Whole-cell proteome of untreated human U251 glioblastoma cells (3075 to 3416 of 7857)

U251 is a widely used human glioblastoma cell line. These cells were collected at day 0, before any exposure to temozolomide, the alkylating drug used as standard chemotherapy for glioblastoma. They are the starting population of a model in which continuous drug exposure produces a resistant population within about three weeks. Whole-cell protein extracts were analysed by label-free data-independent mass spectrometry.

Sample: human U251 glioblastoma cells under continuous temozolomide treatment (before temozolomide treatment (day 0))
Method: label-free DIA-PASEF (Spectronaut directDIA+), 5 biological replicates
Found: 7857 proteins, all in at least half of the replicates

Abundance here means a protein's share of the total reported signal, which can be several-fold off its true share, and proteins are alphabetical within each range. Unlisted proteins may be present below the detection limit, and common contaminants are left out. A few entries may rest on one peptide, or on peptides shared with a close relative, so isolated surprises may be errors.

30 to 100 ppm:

| gene | name |
| --- | --- |
| AAMDC | Mth938 domain-containing protein |
| ABCB8 | Mitochondrial potassium channel ATP-binding subunit |
| ABHD10 | Palmitoyl-protein thioesterase ABHD10, mitochondrial |
| ABHD16A | Phosphatidylserine lipase ABHD16A |
| ACYP2 | Acylphosphatase-2 |
| AGL | Glycogen debranching enzyme |
| AHNAK2 | Protein AHNAK2 |
| AIDA | Axin interactor, dorsalization-associated protein |
| AK6 | Adenylate kinase isoenzyme 6 |
| AKT1 | RAC-alpha serine/threonine-protein kinase |
| AKT2 | RAC-beta serine/threonine-protein kinase |
| ALDH4A1 | Delta-1-pyrroline-5-carboxylate dehydrogenase, mitochondrial |
| ALG3 | Dol-P-Man:Man(5)GlcNAc(2)-PP-Dol alpha-1,3-mannosyltransferase |
| APOBEC3F | DNA dC->dU-editing enzyme APOBEC-3F |
| ARFGAP3 | ADP-ribosylation factor GTPase-activating protein 3 |
| ARL8A | ADP-ribosylation factor-like protein 8A |
| ARRB1 | Beta-arrestin-1 |
| ATP6AP1 | V-type proton ATPase subunit S1 |
| ATP6V1F | V-type proton ATPase subunit F |
| B3GAT3 | Galactosylgalactosylxylosylprotein 3-beta-glucuronosyltransferase 3 |
| BAD | Bcl2-associated agonist of cell death |
| BCKDK | Branched-chain alpha-ketoacid dehydrogenase kinase |
| BCL9L | B-cell CLL/lymphoma 9-like protein |
| BDH1 | D-beta-hydroxybutyrate dehydrogenase, mitochondrial |
| BLOC1S3 | Biogenesis of lysosome-related organelles complex 1 subunit 3 |
| BTAF1 | TATA-binding protein-associated factor 172 |
| C11orf54 | Ester hydrolase C11orf54 |
| C1orf198 | Uncharacterized protein C1orf198 |
| CBLL1 | E3 ubiquitin-protein ligase Hakai |
| CCDC43 | Coiled-coil domain-containing protein 43 |
| CCDC83 | Coiled-coil domain-containing protein 83 |
| CCDC93 | Coiled-coil domain-containing protein 93 |
| CCNB2 | G2/mitotic-specific cyclin-B2 |
| CD320 | CD320 antigen |
| CD63 | CD63 antigen |
| CDC27 | Cell division cycle protein 27 homolog |
| CDC37L1 | Hsp90 co-chaperone Cdc37-like 1 |
| CDC45 | Cell division control protein 45 homolog |
| CDK13 | Cyclin-dependent kinase 13 |
| CDKN2AIPNL | CDKN2AIP N-terminal-like protein |
| CEMIP2 | Cell surface hyaluronidase CEMIP2 |
| CENPB | Major centromere autoantigen B |
| CEP55 | Centrosomal protein of 55 kDa |
| CEPT1 | Choline/ethanolaminephosphotransferase 1 |
| CFAP58 | Cilia- and flagella-associated protein 58 |
| CHD8 | Chromodomain-helicase-DNA-binding protein 8 |
| CHMP6 | Charged multivesicular body protein 6 |
| CHTOP | Chromatin target of PRMT1 protein |
| CIAO3 | Cytosolic iron-sulfur assembly component 3 |
| CKLF | Chemokine-like factor |
| CLPTM1L | Lipid scramblase CLPTM1L |
| CMTM6 | CKLF-like MARVEL transmembrane domain-containing protein 6 |
| CNOT11 | CCR4-NOT transcription complex subunit 11 |
| CNOT3 | CCR4-NOT transcription complex subunit 3 |
| CNOT8 | CCR4-NOT transcription complex subunit 8 |
| CST3 | Cystatin-C |
| CTR9 | RNA polymerase-associated protein CTR9 homolog |
| CUL2 | Cullin-2 |
| CYC1 | Cytochrome c1, heme protein, mitochondrial |
| DCUN1D5 | DCN1-like protein 5 |
| DDB2 | DNA damage-binding protein 2 |
| DDX51 | ATP-dependent RNA helicase DDX51 |
| DHX33 | ATP-dependent RNA helicase DHX33 |
| DHX38 | Pre-mRNA-splicing factor ATP-dependent RNA helicase PRP16 |
| DHX8 | ATP-dependent RNA helicase DHX8 |
| DNAJA3 | DnaJ homolog subfamily A member 3, mitochondrial |
| DNAJC17 | DnaJ homolog subfamily C member 17 |
| DNMBP | Dynamin-binding protein |
| DPH5 | Diphthine methyl ester synthase |
| ECE1 | Endothelin-converting enzyme 1 |
| EDC3 | Enhancer of mRNA-decapping protein 3 |
| EEF1A2 | Elongation factor 1-alpha 2 |
| EEFSEC | Selenocysteine-specific elongation factor |
| EHF | ETS homologous factor |
| EIF3M | Eukaryotic translation initiation factor 3 subunit M |
| ELMOD2 | ELMO domain-containing protein 2 |
| EML1 | Echinoderm microtubule-associated protein-like 1 |
| ENDOD1 | Endonuclease domain-containing 1 protein |
| ENDOG | Endonuclease G, mitochondrial |
| ERBIN | Erbin |
| FAM120B | Constitutive coactivator of peroxisome proliferator-activated receptor gamma |
| FAM120C | Constitutive coactivator of PPAR-gamma-like protein 2 |
| FAM133B/FAM133A | Protein FAM133B |
| FAM83D | Protein FAM83D |
| FCF1 | rRNA-processing protein FCF1 homolog |
| FLAD1 | FAD synthase |
| FMC1 | Protein FMC1 homolog |
| FNTA | Protein farnesyltransferase/geranylgeranyltransferase type-1 subunit alpha |
| FPGS | Folylpolyglutamate synthase, mitochondrial |
| FRMD3 | FERM domain-containing protein 3 |
| GBF1 | Golgi-specific brefeldin A-resistance guanine nucleotide exchange factor 1 |
| GCA | Grancalcin |
| GCDH | Glutaryl-CoA dehydrogenase, mitochondrial |
| GET4 | Golgi to ER traffic protein 4 homolog |
| GLB1 | Beta-galactosidase |
| GLIPR1 | Glioma pathogenesis-related protein 1 |
| GNL2 | Nucleolar GTP-binding protein 2 |
| GOSR1 | Golgi SNAP receptor complex member 1 |
| GPKOW | G-patch domain and KOW motifs-containing protein |
| GRB10 | Growth factor receptor-bound protein 10 |
| GSTZ1 | Maleylacetoacetate isomerase |
| GTF2B | Transcription initiation factor IIB |
| GTF2E2 | Transcription initiation factor IIE subunit beta |
| GTPBP10 | GTP-binding protein 10 |
| GTSE1 | G2 and S phase-expressed protein 1 |
| HAUS6 | HAUS augmin-like complex subunit 6 |
| HDDC2 | 5'-deoxynucleotidase HDDC2 |
| HELB | DNA helicase B |
| HIBADH | 3-hydroxyisobutyrate dehydrogenase, mitochondrial |
| HNRNPLL | Heterogeneous nuclear ribonucleoprotein L-like |
| HOOK3 | Protein Hook homolog 3 |
| HS2ST1 | Heparan sulfate 2-O-sulfotransferase 1 |
| HSD17B7 | 3-keto-steroid reductase/17-beta-hydroxysteroid dehydrogenase 7 |
| HSPA13 | Heat shock 70 kDa protein 13 |
| INPP5F | Phosphatidylinositide phosphatase SAC2 |
| INTS11 | Integrator complex subunit 11 |
| INTS13 | Integrator complex subunit 13 |
| INTS5 | Integrator complex subunit 5 |
| IPO11 | Importin-11 |
| IQGAP3 | Ras GTPase-activating-like protein IQGAP3 |
| IREB2 | Iron-responsive element-binding protein 2 |
| ITGA2 | Integrin alpha-2 |
| ITGB5 | Integrin beta-5 |
| KGD4 | Alpha-ketoglutarate dehydrogenase component 4 |
| KIF20A | Kinesin-like protein KIF20A |
| KLC4 | Kinesin light chain 4 |
| KLHL13 | Kelch-like protein 13 |
| KRR1 | KRR1 small subunit processome component homolog |
| L2HGDH | L-2-hydroxyglutarate dehydrogenase, mitochondrial |
| LAMC1 | Laminin subunit gamma-1 |
| LANCL2 | LanC-like protein 2 |
| LIG4 | DNA ligase 4 |
| LONP2 | Lon protease homolog 2, peroxisomal |
| LRBA | Lipopolysaccharide-responsive and beige-like anchor protein |
| LRPAP1 | Alpha-2-macroglobulin receptor-associated protein |
| LRRC41 | Leucine-rich repeat-containing protein 41 |
| LRRC8D | Volume-regulated anion channel subunit LRRC8D |
| LRWD1 | Leucine-rich repeat and WD repeat-containing protein 1 |
| LUC7L3 | Luc7-like protein 3 |
| LYPLAL1 | Lysophospholipase-like protein 1 |
| MALSU1 | Mitochondrial assembly of ribosomal large subunit protein 1 |
| MAP2K2 | Dual specificity mitogen-activated protein kinase kinase 2 |
| MAPK8 | Mitogen-activated protein kinase 8 |
| MARCHF5 | E3 ubiquitin-protein ligase MARCHF5 |
| MARK2 | Serine/threonine-protein kinase MARK2 |
| MBNL1 | Muscleblind-like protein 1 |
| MBTPS1 | Membrane-bound transcription factor site-1 protease |
| MEA1 | Male-enhanced antigen 1 |
| MED1 | Mediator of RNA polymerase II transcription subunit 1 |
| MED17 | Mediator of RNA polymerase II transcription subunit 17 |
| MGAT1 | Alpha-1,3-mannosyl-glycoprotein 2-beta-N-acetylglucosaminyltransferase |
| Mgu | Uroporphyrinogen-III synthase |
| MINPP1 | Multiple inositol polyphosphate phosphatase 1 |
| MIPEP | Mitochondrial intermediate peptidase |
| MLKL | Mixed lineage kinase domain-like protein |
| MON2 | Protein MON2 homolog |
| MORC2 | ATPase MORC2 |
| MORF4L2 | Mortality factor 4-like protein 2 |
| MOV10 | Helicase MOV-10 |
| MRFAP1 | MORF4 family-associated protein 1 |
| MRPL20 | Large ribosomal subunit protein bL20m |
| MRPL24 | Large ribosomal subunit protein uL24m |
| MRPL35 | Large ribosomal subunit protein bL35m |
| MRPL40 | Large ribosomal subunit protein mL40 |
| MRPS9 | Small ribosomal subunit protein uS9m |
| MSI2 | RNA-binding protein Musashi homolog 2 |
| MSRA | Mitochondrial peptide methionine sulfoxide reductase |
| MT-ND1 | NADH-ubiquinone oxidoreductase chain 1 |
| MTERF3 | Transcription termination factor 3, mitochondrial |
| MTX3 | Metaxin-3 |
| MYO19 | Unconventional myosin-XIX |
| MYO5A | Unconventional myosin-Va |
| NAA35 | N-alpha-acetyltransferase 35, NatC auxiliary subunit |
| NAGA | Alpha-N-acetylgalactosaminidase |
| NAPG | Gamma-soluble NSF attachment protein |
| NAT14 | Probable N-acetyltransferase 14 |
| NCOR2 | Nuclear receptor corepressor 2 |
| NDC1 | Nucleoporin NDC1 |
| NDUFAB1 | Acyl carrier protein, mitochondrial |
| NDUFAF7 | Protein arginine methyltransferase NDUFAF7, mitochondrial |
| NDUFB5 | NADH dehydrogenase [ubiquinone] 1 beta subcomplex subunit 5, mitochondrial |
| NGDN | Neuroguidin |
| NIF3L1 | NIF3-like protein 1 |
| NME3 | Nucleoside diphosphate kinase 3 |
| NME6 | Nucleoside diphosphate kinase 6 |
| NOL10 | Nucleolar protein 10 |
| NOL4L | Nucleolar protein 4-like |
| NOS1AP | Carboxyl-terminal PDZ ligand of neuronal nitric oxide synthase protein |
| NPRL3 | GATOR1 complex protein NPRL3 |
| NQO2 | Ribosyldihydronicotinamide dehydrogenase [quinone] |
| NT5C | 5'(3')-deoxyribonucleotidase, cytosolic type |
| NT5DC1 | 5'-nucleotidase domain-containing protein 1 |
| NUBP2 | Cytosolic Fe-S cluster assembly factor NUBP2 |
| NUDT1 | Oxidized purine nucleoside triphosphate hydrolase |
| NUDT16L1 | Tudor-interacting repair regulator protein |
| NUDT9 | ADP-ribose pyrophosphatase, mitochondrial |
| NUF2 | Kinetochore protein Nuf2 |
| NUMB | Protein numb homolog |
| NUMBL | Numb-like protein |
| OAS3 | 2'-5'-oligoadenylate synthase 3 |
| OSBP | Oxysterol-binding protein 1 |
| OTULIN | Ubiquitin thioesterase otulin |
| OXSR1 | Serine/threonine-protein kinase OSR1 |
| PABPN1 | Polyadenylate-binding protein 2 |
| PARP9 | Protein mono-ADP-ribosyltransferase PARP9 |
| PEX14 | Peroxisomal membrane protein PEX14 |
| PEX19 | Peroxisomal biogenesis factor 19 |
| PFKFB2 | 6-phosphofructo-2-kinase/fructose-2,6-bisphosphatase 2 |
| PGGT1B | Geranylgeranyl transferase type-1 subunit beta |
| PGK2 | Phosphoglycerate kinase 2 |
| PHKB | Phosphorylase b kinase regulatory subunit beta |
| PHYHIP | Phytanoyl-CoA hydroxylase-interacting protein |
| PI4K2A | Phosphatidylinositol 4-kinase type 2-alpha |
| PIK3R4 | Phosphoinositide 3-kinase regulatory subunit 4 |
| PIP4K2A | Phosphatidylinositol 5-phosphate 4-kinase type-2 alpha |
| PLCB1 | 1-phosphatidylinositol 4,5-bisphosphate phosphodiesterase beta-1 |
| PLXNB3 | Plexin-B3 |
| PNPLA6 | Patatin-like phospholipase domain-containing protein 6 |
| POFUT2 | GDP-fucose protein O-fucosyltransferase 2 |
| POLA2 | DNA polymerase alpha subunit B |
| POLD3 | DNA polymerase delta subunit 3 |
| POLR2I | DNA-directed RNA polymerase II subunit RPB9 |
| PPFIBP1 | Liprin-beta-1 |
| PPP1R14C | Protein phosphatase 1 regulatory subunit 14C |
| PPP1R18 | Phostensin |
| PRKCD | Protein kinase C delta type |
| PRKCI | Protein kinase C iota type |
| PRMT7 | Protein arginine N-methyltransferase 7 |
| PRPF38B | Pre-mRNA-splicing factor 38B |
| PRPSAP2 | Phosphoribosyl pyrophosphate synthase-associated protein 2 |
| PRRC2B | Protein PRRC2B |
| PTGES2 | Prostaglandin E synthase 2 |
| PTPN2 | Tyrosine-protein phosphatase non-receptor type 2 |
| PXDN | Peroxidasin homolog |
| QRSL1 | Glutamyl-tRNA(Gln) amidotransferase subunit A, mitochondrial |
| RAB27A | Ras-related protein Rab-27A |
| RABEP1 | Rab GTPase-binding effector protein 1 |
| RABGGTB | Geranylgeranyl transferase type-2 subunit beta |
| RABIF | Guanine nucleotide exchange factor MSS4 |
| RANBP10 | Ran-binding protein 10 |
| RAP1GAP2 | Rap1 GTPase-activating protein 2 |
| RBBP5 | Retinoblastoma-binding protein 5 |
| RBL2 | Retinoblastoma-like protein 2 |
| RBM34 | RNA-binding protein 34 |
| RETREG3 | Reticulophagy regulator 3 |
| RIPK1 | Receptor-interacting serine/threonine-protein kinase 1 |
| RNF2 | E3 ubiquitin-protein ligase RING2 |
| RNF40 | E3 ubiquitin-protein ligase BRE1B |
| ROCK1 | Rho-associated protein kinase 1 |
| RPL22L1 | Ribosomal protein eL22-like |
| RPL37 | Large ribosomal subunit protein eL37 |
| RRM2B | Ribonucleoside-diphosphate reductase subunit M2 B |
| RRP36 | Ribosomal RNA processing protein 36 homolog |
| SCARB1 | Scavenger receptor class B member 1 |
| SCYL2 | SCY1-like protein 2 |
| SEH1L | Nucleoporin SEH1 |
| SELENOF | Selenoprotein F |
| SETD3 | Actin-histidine N-methyltransferase |
| SHARPIN | Sharpin |
| SHTN1 | Shootin-1 |
| SLC12A4 | Solute carrier family 12 member 4 |
| SLC29A1 | Equilibrative nucleoside transporter 1 |
| SLC4A1AP | Kanadaptin |
| SMAP | Small acidic protein |
| SMN1 | Survival motor neuron protein |
| SNTB1 | Beta-1-syntrophin |
| SORL1 | Sortilin-related receptor |
| SPG21 | Maspardin |
| SPNS1 | Protein spinster homolog 1 |
| SPTLC2 | Serine palmitoyltransferase 2 |
| STAG2 | Cohesin subunit SA-2 |
| STAMBP | STAM-binding protein |
| STK39 | STE20/SPS1-related proline-alanine-rich protein kinase |
| STX17 | Syntaxin-17 |
| SUGP1 | SURP and G-patch domain-containing protein 1 |
| SULF2 | Extracellular sulfatase Sulf-2 |
| SUN2 | SUN domain-containing protein 2 |
| SUZ12 | Polycomb protein SUZ12 |
| SYNJ2BP | Synaptojanin-2-binding protein |
| TACO1 | Translational activator of cytochrome c oxidase 1 |
| TADA1 | Transcriptional adapter 1 |
| TAF6 | Transcription initiation factor TFIID subunit 6 |
| TBC1D22A | TBC1 domain family member 22A |
| TBCC | Tubulin-specific chaperone C |
| TCAF1 | TRPM8 channel-associated factor 1 |
| THG1L | Probable tRNA(His) guanylyltransferase |
| THOC3 | THO complex subunit 3 |
| TIMM21 | Mitochondrial import inner membrane translocase subunit Tim21 |
| TIMM23 | Mitochondrial import inner membrane translocase subunit Tim23 |
| TIMM9 | Mitochondrial import inner membrane translocase subunit Tim9 |
| TLE1 | Transducin-like enhancer protein 1 |
| TM7SF2 | Delta(14)-sterol reductase TM7SF2 |
| TMA16 | Translation machinery-associated protein 16 |
| TMEM181 | Transmembrane protein 181 |
| TMEM205 | Transmembrane protein 205 |
| TMTC3 | Protein O-mannosyl-transferase TMTC3 |
| TOE1 | Target of EGR1 protein 1 |
| TOM1L2 | TOM1-like protein 2 |
| TOR1AIP2 | Torsin-1A-interacting protein 2 |
| TOX4 | TOX high mobility group box family member 4 |
| TPP1 | Tripeptidyl-peptidase 1 |
| TRABD | TraB domain-containing protein |
| TRADD | Tumor necrosis factor receptor type 1-associated DEATH domain protein |
| TRAPPC4 | Trafficking protein particle complex subunit 4 |
| TRIM33 | E3 ubiquitin-protein ligase TRIM33 |
| TRIOBP | TRIO and F-actin-binding protein |
| TRIR | Telomerase RNA component interacting RNase |
| TRMT5 | tRNA (guanine(37)-N(1))-methyltransferase |
| TRMT6 | tRNA (adenine(58)-N(1))-methyltransferase non-catalytic subunit TRM6 |
| TRNT1 | CCA tRNA nucleotidyltransferase 1, mitochondrial |
| TTC4 | Tetratricopeptide repeat protein 4 |
| TTF2 | Transcription termination factor 2 |
| TXNDC9 | Thioredoxin domain-containing protein 9 |
| UBE2T | Ubiquitin-conjugating enzyme E2 T |
| UPRT | Uracil phosphoribosyltransferase homolog |
| UQCR10 | Cytochrome b-c1 complex subunit 9 |
| USP24 | Ubiquitin carboxyl-terminal hydrolase 24 |
| USP36 | Ubiquitin carboxyl-terminal hydrolase 36 |
| USP8 | Ubiquitin carboxyl-terminal hydrolase 8 |
| VEZF1 | Vascular endothelial zinc finger 1 |
| VPS13A | Intermembrane lipid transfer protein VPS13A |
| VPS13B | Intermembrane lipid transfer protein VPS13B |
| VPS26B | Vacuolar protein sorting-associated protein 26B |
| VPS28 | Vacuolar protein sorting-associated protein 28 homolog |
| VPS52 | Vacuolar protein sorting-associated protein 52 homolog |
| WAPL | Wings apart-like protein homolog |
| WARS2 | Tryptophan--tRNA ligase, mitochondrial |
| WDHD1 | WD repeat and HMG-box DNA-binding protein 1 |
| WDR43 | WD repeat-containing protein 43 |
| WDR46 | WD repeat-containing protein 46 |
| WDR75 | WD repeat-containing protein 75 |
| WIPF2 | WAS/WASL-interacting protein family member 2 |
| XAB2 | Pre-mRNA-splicing factor SYF1 |
| XIAP | E3 ubiquitin-protein ligase XIAP |
| YARS2 | Tyrosine--tRNA ligase, mitochondrial |
| ZC3H14 | Zinc finger CCCH domain-containing protein 14 |
| ZC3H18 | Zinc finger CCCH domain-containing protein 18 |
| ZDHHC20 | Palmitoyltransferase ZDHHC20 |
| ZFYVE19 | Abscission/NoCut checkpoint regulator |
| ZNF250 | Zinc finger protein 250 |
| ZNF518B | Zinc finger protein 518B |
| ZNF800 | Zinc finger protein 800 |